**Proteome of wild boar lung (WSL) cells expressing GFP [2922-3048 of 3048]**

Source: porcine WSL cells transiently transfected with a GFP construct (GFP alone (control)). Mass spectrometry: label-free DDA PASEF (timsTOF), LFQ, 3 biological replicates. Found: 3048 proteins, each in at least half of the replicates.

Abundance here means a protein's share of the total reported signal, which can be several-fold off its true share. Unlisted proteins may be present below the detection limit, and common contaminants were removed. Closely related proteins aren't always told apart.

| rank | id | protein name | share (ppm) | found in |
| --- | --- | --- | --- | --- |
| 2922 | ENSSSCP00000044628 | ENSSSCG00000027902 zinc metallopeptidase STE24 - VGNC Symbol VGNC:95180 | 19 | 2/3 |
| 2923 | ENSSSCP00000063969 | ENSSSCG00000046466 N-acetyl-alpha-glucosaminidase - HGNC:7632 | 19 | 2/3 |
| 2924 | ENSSSCP00000053347 | ENSSSCG00000014165 tetratricopeptide repeat domain 37 - HGNC:23639 | 19 | 2/3 |
| 2925 | ENSSSCP00000064623 | ENSSSCG00000004973 uveal autoantigen with coiled-coil domains and ankyrin repeats - VGNC Symbol VGNC:94625 | 19 | 2/3 |
| 2926 | ENSSSCP00000037104 | ENSSSCG00000034738 tRNA methyltransferase 61A - VGNC Symbol VGNC:94452 | 19 | 2/3 |
| 2927 | ENSSSCP00000064359 | ENSSSCG00000012988 EH domain binding protein 1 like 1 - VGNC Symbol VGNC:87594 | 19 | 2/3 |
| 2928 | ENSSSCP00000027135 | ENSSSCG00000024240 coiled-coil domain containing 9 - VGNC Symbol VGNC:86327 | 19 | 2/3 |
| 2929 | ENSSSCP00000068407 | ENSSSCG00000000528 plakophilin 2 - VGNC Symbol VGNC:91486 | 19 | 2/3 |
| 2930 | ENSSSCP00000044599 | ENSSSCG00000031631 G protein nucleolar 2 - VGNC Symbol VGNC:88539 | 18 | 2/3 |
| 2931 | ENSSSCP00000052205 | ENSSSCG00000014989 defective in cullin neddylation 1 domain containing 5 - VGNC Symbol VGNC:87198 | 18 | 2/3 |
| 2932 | ENSSSCP00000066428 | ENSSSCG00000001834 milk fat globule EGF and factor V/VIII domain containing - NCBI gene (formerly Entrezgene) 397545 | 18 | 2/3 |
| 2933 | ENSSSCP00000042408 | ENSSSCG00000000753 WNK lysine deficient protein kinase 1 - VGNC Symbol VGNC:94962 | 18 | 2/3 |
| 2934 | ENSSSCP00000060107 | ENSSSCG00000014792 stromal interaction molecule 1 - VGNC Symbol VGNC:93546 | 18 | 2/3 |
| 2935 | ENSSSCP00000062967 | ENSSSCG00000006620 tuftelin 1 - VGNC Symbol VGNC:98886 | 18 | 3/3 |
| 2936 | ENSSSCP00000046225 | ENSSSCG00000031420 SCO cytochrome oxidase deficient homolog 2 (yeast) - NCBI gene (formerly Entrezgene) 100516804 | 18 | 2/3 |
| 2937 | ENSSSCP00000044004 | ENSSSCG00000034031 zinc finger protein 16 - HGNC:12947 | 18 | 3/3 |
| 2938 | ENSSSCP00000010007 | ENSSSCG00000009378 cytoskeleton associated protein 2 - VGNC Symbol VGNC:86714 | 18 | 2/3 |
| 2939 | ENSSSCP00000044316 | ENSSSCG00000009345 PDS5 cohesin associated factor B - VGNC Symbol VGNC:91290 | 18 | 3/3 |
| 2940 | ENSSSCP00000019910 | ENSSSCG00000025689 dishevelled segment polarity protein 2 - VGNC Symbol VGNC:87491 | 18 | 3/3 |
| 2941 | ENSSSCP00000068034 | ENSSSCG00000011755 neutral cholesterol ester hydrolase 1 - VGNC Symbol VGNC:98147 | 18 | 2/3 |
| 2942 | ENSSSCP00000012533 | ENSSSCG00000011763 mitochondrial ribosomal protein L47 - VGNC Symbol VGNC:90371 | 18 | 2/3 |
| 2943 | ENSSSCP00000005836 | ENSSSCG00000005441 elongator acetyltransferase complex subunit 1 - VGNC Symbol VGNC:97976 | 18 | 2/3 |
| 2944 | ENSSSCP00000000736 | ENSSSCG00000000690 myeloid leukemia factor 2 - VGNC Symbol VGNC:103302 | 18 | 2/3 |
| 2945 | ENSSSCP00000011514 | ENSSSCG00000010801 cell division cycle 73 - VGNC Symbol VGNC:95817 | 18 | 2/3 |
| 2946 | ENSSSCP00000027586 | ENSSSCG00000023306 engulfment and cell motility 2 - VGNC Symbol VGNC:95837 | 18 | 2/3 |
| 2947 | ENSSSCP00000051476 | ENSSSCG00000008729 Ly1 antibody reactive - VGNC Symbol VGNC:89908 | 18 | 2/3 |
| 2948 | ENSSSCP00000016502 | ENSSSCG00000015566 ER degradation enhancing alpha-mannosidase like protein 3 - VGNC Symbol VGNC:87546 | 18 | 3/3 |
| 2949 | ENSSSCP00000068860 | ENSSSCG00000008678 transmembrane protein 129 E3 ubiquitin ligase - VGNC Symbol VGNC:94076 | 18 | 2/3 |
| 2950 | ENSSSCP00000004084 | ENSSSCG00000003775 Rab geranylgeranyltransferase subunit beta - NCBI gene (formerly Entrezgene) 733698 | 17 | 2/3 |
| 2951 | ENSSSCP00000008689 | ENSSSCG00000008138 GRIP and coiled-coil domain containing 2 - VGNC Symbol VGNC:88380 | 17 | 2/3 |
| 2952 | ENSSSCP00000063752 | ENSSSCG00000010251 Suv3 like RNA helicase - VGNC Symbol VGNC:93628 | 17 | 2/3 |
| 2953 | ENSSSCP00000040882 | ENSSSCG00000040003 UDP-N-acetylglucosamine pyrophosphorylase 1 like 1 - VGNC Symbol VGNC:94627 | 17 | 2/3 |
| 2954 | ENSSSCP00000003129 | ENSSSCG00000002905 RNA binding motif protein 42 - VGNC Symbol VGNC:92156 | 17 | 2/3 |
| 2955 | ENSSSCP00000058672 | ENSSSCG00000013244 protein kinase C and casein kinase substrate in neurons 3 - VGNC Symbol VGNC:91144 | 17 | 2/3 |
| 2956 | ENSSSCP00000067604 | ENSSSCG00000000469 LEM domain containing 3 - VGNC Symbol VGNC:89679 | 17 | 2/3 |
| 2957 | ENSSSCP00000065979 | ENSSSCG00000010692 WD repeat domain 11 - VGNC Symbol VGNC:94906 | 17 | 2/3 |
| 2958 | ENSSSCP00000045039 | ENSSSCG00000047247 DNA replication and sister chromatid cohesion 1 - HGNC:24453 | 17 | 2/3 |
| 2959 | ENSSSCP00000069593 | ENSSSCG00000007768 syntaxin 4 - VGNC Symbol VGNC:93592 | 17 | 2/3 |
| 2960 | ENSSSCP00000016735 | ENSSSCG00000015793 UFM1 specific peptidase 2 - HGNC:25640 | 17 | 3/3 |
| 2961 | ENSSSCP00000020796 | ENSSSCG00000028066 descr. not available | 17 | 3/3 |
| 2962 | ENSSSCP00000035385 | ENSSSCG00000026571 RAB8B member RAS onco family - VGNC Symbol VGNC:98276 | 17 | 3/3 |
| 2963 | ENSSSCP00000059315 | ENSSSCG00000006538 flavin adenine dinucleotide synthetase 1 - HGNC:24671 | 17 | 2/3 |
| 2964 | ENSSSCP00000053819 | ENSSSCG00000028794 branched chain keto acid dehydrogenase E1 subunit alpha - NCBI gene (formerly Entrezgene) 100142666 | 17 | 2/3 |
| 2965 | ENSSSCP00000049374 | ENSSSCG00000011563 FA complementation group D2 - VGNC Symbol VGNC:88003 | 16 | 2/3 |
| 2966 | ENSSSCP00000033352 | ENSSSCG00000006994 pericentriolar material 1 - VGNC Symbol VGNC:96470 | 16 | 3/3 |
| 2967 | ENSSSCP00000046748 | ENSSSCG00000017728 myosin ID - VGNC Symbol VGNC:90527 | 16 | 2/3 |
| 2968 | ENSSSCP00000039616 | ENSSSCG00000039887 membrane associated ring-CH-type finger 5 - VGNC Symbol VGNC:90021 | 16 | 2/3 |
| 2969 | ENSSSCP00000069553 | ENSSSCG00000009929 transient receptor potential cation channel subfamily V member 4 - VGNC Symbol VGNC:94476 | 16 | 2/3 |
| 2970 | ENSSSCP00000020352 | ENSSSCG00000030005 galectin like - VGNC Symbol VGNC:89698 | 16 | 2/3 |
| 2971 | ENSSSCP00000004218 | ENSSSCG00000003903 of 2 Hsap:ubiquinol-cytochrome c reductase hinge protein - HGNC:12590 | 16 | 2/3 |
| 2972 | ENSSSCP00000062517 | ENSSSCG00000000804 anoctamin 6 - VGNC Symbol VGNC:85359 | 16 | 2/3 |
| 2973 | ENSSSCP00000073673 | ENSSSCG00000004774 isovaleryl-CoA dehydrogenase - VGNC Symbol VGNC:98055 | 16 | 2/3 |
| 2974 | ENSSSCP00000030994 | ENSSSCG00000011889 glycogen synthase kinase 3 beta - VGNC Symbol VGNC:88723 | 16 | 2/3 |
| 2975 | ENSSSCP00000004465 | ENSSSCG00000004133 alpha-L-fucosidase 2 - VGNC Symbol VGNC:88263 | 16 | 2/3 |
| 2976 | ENSSSCP00000049447 | ENSSSCG00000034632 pyridoxal phosphatase - VGNC Symbol VGNC:91293 | 16 | 2/3 |
| 2977 | ENSSSCP00000064886 | ENSSSCG00000034203 chromosome 10 C9orf64 homolog - VGNC Symbol VGNC:96167 | 16 | 2/3 |
| 2978 | ENSSSCP00000034816 | ENSSSCG00000001493 DNA primase subunit 2 - VGNC Symbol VGNC:91796 | 15 | 2/3 |
| 2979 | CYP51A1 | Lanosterol 14-alpha demethylase | 15 | 2/3 |
| 2980 | ENSSSCP00000053565 | ENSSSCG00000034398 chromosome 4 C8orf37 homolog - VGNC Symbol VGNC:86035 | 15 | 2/3 |
| 2981 | ENSSSCP00000008224 | ENSSSCG00000007700 huntingtin interacting protein 1 - VGNC Symbol VGNC:88885 | 15 | 2/3 |
| 2982 | ENSSSCP00000007582 | ENSSSCG00000007119 nuclear transport factor 2 like export factor 1 - VGNC Symbol VGNC:95705 | 15 | 2/3 |
| 2983 | ENSSSCP00000042391 | ENSSSCG00000010473 exocyst complex component 6 - VGNC Symbol VGNC:87832 | 15 | 2/3 |
| 2984 | ENSSSCP00000013774 | ENSSSCG00000012955 kinesin light chain 2 - VGNC Symbol VGNC:89486 | 15 | 2/3 |
| 2985 | ENSSSCP00000000541 | ENSSSCG00000000512 TBC1 domain family member 15 - VGNC Symbol VGNC:93764 | 15 | 3/3 |
| 2986 | ENSSSCP00000011156 | ENSSSCG00000010467 B-TFIID TATA-box binding protein associated factor 1 - VGNC Symbol VGNC:85899 | 15 | 2/3 |
| 2987 | ENSSSCP00000070153 | ENSSSCG00000027302 plakophilin 3 - VGNC Symbol VGNC:91487 | 15 | 2/3 |
| 2988 | ENSSSCP00000061391 | ENSSSCG00000035390 chromosome 3 C2orf49 homolog - VGNC Symbol VGNC:86022 | 15 | 2/3 |
| 2989 | ENSSSCP00000065594 | ENSSSCG00000015577 odr-4 GPCR localization factor homolog - VGNC Symbol VGNC:91022 | 15 | 2/3 |
| 2990 | ENSSSCP00000042237 | ENSSSCG00000015077 ring finger protein 214 - VGNC Symbol VGNC:92382 | 15 | 2/3 |
| 2991 | ENSSSCP00000007712 | ENSSSCG00000007244 protein O-fucosyltransferase 1 - VGNC Symbol VGNC:95637 | 15 | 2/3 |
| 2992 | ENSSSCP00000037393 | ENSSSCG00000030603 TatD DNase domain containing 1 - VGNC Symbol VGNC:98359 | 15 | 2/3 |
| 2993 | ENSSSCP00000018569 | ENSSSCG00000017521 secernin 2 - VGNC Symbol VGNC:92648 | 15 | 2/3 |
| 2994 | ENSSSCP00000020686 | ENSSSCG00000023495 PITH domain containing 1 - VGNC Symbol VGNC:91463 | 15 | 2/3 |
| 2995 | ENSSSCP00000009153 | ENSSSCG00000008583 intersectin 2 - VGNC Symbol VGNC:89259 | 15 | 2/3 |
| 2996 | ENSSSCP00000006504 | ENSSSCG00000006093 NADH:ubiquinone oxidoreductase complex assembly factor 6 - VGNC Symbol VGNC:90642 | 14 | 2/3 |
| 2997 | ENSSSCP00000014625 | ENSSSCG00000013756 methylthioribose-1-phosphate isomerase 1 - VGNC Symbol VGNC:90343 | 14 | 2/3 |
| 2998 | ENSSSCP00000029649 | ENSSSCG00000012291 G-patch domain and KOW motifs - VGNC Symbol VGNC:88589 | 14 | 2/3 |
| 2999 | ENSSSCP00000012217 | ENSSSCG00000011465 phosphodiesterase 12 - HGNC:25386 | 14 | 2/3 |
| 3000 | ENSSSCP00000063460 | ENSSSCG00000044343 zinc finger protein 830 - HGNC:28291 | 14 | 2/3 |
| 3001 | ENSSSCP00000070743 | ENSSSCG00000013752 syntaxin 10 - VGNC Symbol VGNC:93584 | 14 | 2/3 |
| 3002 | ENSSSCP00000061530 | ENSSSCG00000009840 protein kinase AMP-activated non-catalytic subunit beta 1 - NCBI gene (formerly Entrezgene) 100156537 | 14 | 2/3 |
| 3003 | ENSSSCP00000070857 | ENSSSCG00000017065 mitochondrial ribosomal protein L22 - HGNC:14480 | 14 | 2/3 |
| 3004 | ENSSSCP00000065599 | ENSSSCG00000038089 collagen type XVIII alpha 1 chain - VGNC Symbol VGNC:86869 | 14 | 2/3 |
| 3005 | ENSSSCP00000028199 | ENSSSCG00000026781 ankyrin repeat and LEM domain containing 2 - VGNC Symbol VGNC:85318 | 14 | 2/3 |
| 3006 | ENSSSCP00000035811 | ENSSSCG00000010107 mediator complex subunit 15 - VGNC Symbol VGNC:90109 | 14 | 2/3 |
| 3007 | ENSSSCP00000052901 | ENSSSCG00000038859 INO80 complex subunit C - VGNC Symbol VGNC:98049 | 14 | 2/3 |
| 3008 | ENSSSCP00000054034 | ENSSSCG00000039425 bisphosphoglycerate mutase - VGNC Symbol VGNC:85863 | 14 | 2/3 |
| 3009 | ENSSSCP00000016961 | ENSSSCG00000016008 CWC22 spliceosome associated protein homolog - VGNC Symbol VGNC:96215 | 14 | 2/3 |
| 3010 | ENSSSCP00000044241 | ENSSSCG00000028157 caspase 8 - VGNC Symbol VGNC:95639 | 13 | 2/3 |
| 3011 | ENSSSCP00000068600 | ENSSSCG00000036423 coiled-coil domain containing 50 - VGNC Symbol VGNC:86299 | 13 | 2/3 |
| 3012 | ENSSSCP00000043505 | ENSSSCG00000040396 SS nuclear autoantigen 1 - HGNC:11321 | 13 | 2/3 |
| 3013 | ENSSSCP00000061271 | ENSSSCG00000008635 nucleolar protein 10 - VGNC Symbol VGNC:90813 | 13 | 2/3 |
| 3014 | ENSSSCP00000026838 | ENSSSCG00000024916 DEAH-box helicase 36 - VGNC Symbol VGNC:87292 | 13 | 2/3 |
| 3015 | ENSSSCP00000042659 | ENSSSCG00000032957 protein tyrosine phosphatase non-receptor type 23 - VGNC Symbol VGNC:91979 | 13 | 2/3 |
| 3016 | ENSSSCP00000040097 | ENSSSCG00000031557 coiled-coil-helix-coiled-coil-helix domain containing 6 - VGNC Symbol VGNC:86628 | 13 | 2/3 |
| 3017 | ENSSSCP00000063133 | ENSSSCG00000011652 stromal antigen 1 - VGNC Symbol VGNC:93524 | 13 | 2/3 |
| 3018 | ENSSSCP00000071961 | ENSSSCG00000014280 of 2 Hsap:RAD50 double strand break repair protein - HGNC:9816 | 13 | 2/3 |
| 3019 | ENSSSCP00000018591 | ENSSSCG00000017543 calcium binding and coiled-coil domain 2 - VGNC Symbol VGNC:86141 | 13 | 2/3 |
| 3020 | ENSSSCP00000053317 | ENSSSCG00000037558 YY1 transcription factor - HGNC:12856 | 13 | 2/3 |
| 3021 | ENSSSCP00000046082 | ENSSSCG00000026392 BSD domain containing 1 - VGNC Symbol VGNC:85892 | 13 | 2/3 |
| 3022 | ENSSSCP00000063962 | ENSSSCG00000028461 signal regulatory protein alpha - NCBI gene (formerly Entrezgene) 494566 | 12 | 2/3 |
| 3023 | ENSSSCP00000014424 | ENSSSCG00000013573 trafficking protein particle complex 5 - VGNC Symbol VGNC:94377 | 12 | 2/3 |
| 3024 | ENSSSCP00000042886 | ENSSSCG00000031488 Rho GTPase activating protein 17 - VGNC Symbol VGNC:85459 | 12 | 2/3 |
| 3025 | ENSSSCP00000036951 | ENSSSCG00000000985 exocyst complex component 2 - VGNC Symbol VGNC:87825 | 12 | 2/3 |
| 3026 | ENSSSCP00000020390 | ENSSSCG00000030326 t-complex 11 like 1 - VGNC Symbol VGNC:93834 | 12 | 2/3 |
| 3027 | ENSSSCP00000023249 | ENSSSCG00000024445 methyltransferase like 3 - VGNC Symbol VGNC:90164 | 12 | 2/3 |
| 3028 | ENSSSCP00000018668 | ENSSSCG00000017613 coilin - VGNC Symbol VGNC:86860 | 12 | 2/3 |
| 3029 | ENSSSCP00000016719 | ENSSSCG00000015779 CDKN2A interacting protein - HGNC:24325 | 11 | 3/3 |
| 3030 | MT2A | Metallothionein-2A | 11 | 2/3 |
| 3031 | ENSSSCP00000036203 | ENSSSCG00000005702 far upstream element binding protein 3 - VGNC Symbol VGNC:103093 | 11 | 2/3 |
| 3032 | ENSSSCP00000073676 | ENSSSCG00000011218 solute carrier family 4 member 7 - VGNC Symbol VGNC:93135 | 11 | 2/3 |
| 3033 | MT-ATP6 | ATP synthase F(0) complex subunit a | 11 | 2/3 |
| 3034 | ENSSSCP00000057724 | ENSSSCG00000024373 thyroid hormone receptor interactor 12 - VGNC Symbol VGNC:95555 | 11 | 2/3 |
| 3035 | ENSSSCP00000007174 | ENSSSCG00000006727 WD repeat domain 3 - VGNC Symbol VGNC:94913 | 11 | 2/3 |
| 3036 | ENSSSCP00000038142 | ENSSSCG00000016234 cullin 3 - VGNC Symbol VGNC:96091 | 10 | 2/3 |
| 3037 | ENSSSCP00000052093 | ENSSSCG00000021129 phosphofructokinase muscle - VGNC Symbol VGNC:91338 | 10 | 2/3 |
| 3038 | ENSSSCP00000060730 | ENSSSCG00000017918 arrestin beta 2 - VGNC Symbol VGNC:85543 | 10 | 2/3 |
| 3039 | ENSSSCP00000038524 | ENSSSCG00000010863 AT-hook containing transcription factor 1 - VGNC Symbol VGNC:96050 | 10 | 2/3 |
| 3040 | ENSSSCP00000016815 | ENSSSCG00000015866 formin like 2 - VGNC Symbol VGNC:95879 | 10 | 2/3 |
| 3041 | ENSSSCP00000034418 | ENSSSCG00000035038 cingulin like 1 - VGNC Symbol VGNC:86616 | 10 | 2/3 |
| 3042 | ENSSSCP00000069788 | ENSSSCG00000011056 FERM domain containing 4A - VGNC Symbol VGNC:96088 | 10 | 2/3 |
| 3043 | ENSSSCP00000004183 | ENSSSCG00000003870 nardilysin convertase - VGNC Symbol VGNC:90893 | 9.9 | 2/3 |
| 3044 | ENSSSCP00000051937 | ENSSSCG00000009836 acyl-CoA dehydrogenase family member 10 - VGNC Symbol VGNC:84998 | 9.2 | 2/3 |
| 3045 | ENSSSCP00000045032 | ENSSSCG00000037755 NSE2 (MMS21) homolog SMC5-SMC6 complex SUMO ligase - VGNC Symbol VGNC:98828 | 8.4 | 2/3 |
| 3046 | ENSSSCP00000000294 | ENSSSCG00000000278 descr. not available | 7.9 | 2/3 |
| 3047 | ENSSSCP00000003786 | ENSSSCG00000003488 ubiquitin protein ligase E3 component n-recognin 4 - VGNC Symbol VGNC:94670 | 6.8 | 2/3 |
| 3048 | ENSSSCP00000058867 | ENSSSCG00000000890 NEDD1 gamma-tubulin ring complex targeting factor - VGNC Symbol VGNC:90665 | 6.3 | 2/3 |